## VPS16 – Vacuolar protein sorting-associated protein 16 homolog, Chlorocebus sabaeus

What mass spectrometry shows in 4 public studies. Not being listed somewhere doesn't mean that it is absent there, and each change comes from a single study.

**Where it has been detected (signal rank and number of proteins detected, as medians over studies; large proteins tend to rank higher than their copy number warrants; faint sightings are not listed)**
* Vero E6 cells | no. 2000 of 5100 (2 studies, 2000 to 2100)
* Vero E6 cells (Chlorocebus sabaeus with Severe acute respiratory syndrome coronavirus 2) | no. 2000 of 4400 (3 studies, 2000 to 2400)
* COS-7 cells | no. 3300 of 7900 (1 study)